Cntln (Centlein) in Mus musculus

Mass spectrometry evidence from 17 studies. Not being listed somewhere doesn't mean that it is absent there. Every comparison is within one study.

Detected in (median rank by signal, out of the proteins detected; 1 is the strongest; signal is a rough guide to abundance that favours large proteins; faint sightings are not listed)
* cortical GFP-negative cells  #1200 of 3900 (2 studies, 1100 to 1300)
* cardiomyocytes  #760 of 1300 (1 study)
* stomach  #2000 of 7100 (1 study)
* large intestine  #3600 of 7300 (1 study)
* subcutaneous white adipose tissue  #3900 of 6100 (1 study)
* lung  #4600 of 7000 (3 studies, 3700 to 6500)
* glomeruli  #6100 of 9700 (1 study)

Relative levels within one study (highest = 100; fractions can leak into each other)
* stomach 100, liver 76, kidney 71, large intestine 68, down to brain 17

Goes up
* germline Ucp1 knockout vs wild type, in brown adipose tissue of adult mice: 1.4x (n=8)
* early pachytene vs zygotene spermatocytes, in sorted male germ cells from mouse testis: 1.6x (n=3)

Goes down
* GATA-2 -77 enhancer mutant vs wild type, in FACS-sorted blood progenitor cells from mice: 1.7x (n=3)
* old (24 months) vs young (3 months), in whole lung of C57BL/6 mice: quantified only in young (n=4)
* IL-4 and IL-33 vs untreated, in cultured primary mouse mast cells: 1.5x (n=4)
* IgE, IL-4 and IL-33 vs untreated, in cultured primary mouse mast cells: 2.1x (n=4)
* Ndufs4 knockout vs non-targeting control, in allograft tumors of mouse melanoma cells grown in C57BL/6 mice: 1.4x (n=4)
* Tmed6 knockdown vs control, in mouse MIN6 pancreatic beta-cells: 2.4x (n=4)
* round spermatids vs late diplotene spermatocytes, in sorted male germ cells from mouse testis: 2.4x (n=3)
* early diplotene vs late pachytene spermatocytes, in sorted male germ cells from mouse testis: 2.5x (n=3)

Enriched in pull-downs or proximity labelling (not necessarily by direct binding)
* Homer1 intrabody-TurboID vs control TurboID, in biotinylated proteins captured from hippocampal CA1 pyramidal neurons of mice: quantified only in Homer1-TurboID (n=4)
* BIN1 isoform 1-TurboID vs cytosolic TurboID proximity labeling, in streptavidin pull-downs of TurboID-biotinylated proteins from mouse N2a neuroblastoma cells stably expressing TurboID, labelled with 50 µM biotin for 30 min: 4.1x (n=3)

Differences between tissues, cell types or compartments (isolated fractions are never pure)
* GFP-positive interneurons vs GFP-negative cells, both from sham mice, in Mus musculus: 1.9x lower (n=6)

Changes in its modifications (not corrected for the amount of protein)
* S5 phosphorylation (A2AM05): EPO vs untreated, wild-type JAK2, in mouse Ba/F3 pro-B cells expressing JAK2: 1.7x higher (n=4)
* S5 phosphorylation (A2AM05): ruxolitinib and EPO vs EPO alone, wild-type JAK2, in mouse Ba/F3 pro-B cells expressing JAK2: 2.1x lower (n=4)
* S9 phosphorylation (A2AM05): JAK2 V617F vs wild-type JAK2, both untreated, in mouse Ba/F3 pro-B cells expressing JAK2: 2.2x higher (n=4)
* S9 phosphorylation (A2AM05): EPO vs untreated, wild-type JAK2, in mouse Ba/F3 pro-B cells expressing JAK2: 1.7x higher (n=4)
* S9 phosphorylation (A2AM05): ruxolitinib and EPO vs EPO alone, wild-type JAK2, in mouse Ba/F3 pro-B cells expressing JAK2: 2x lower (n=4)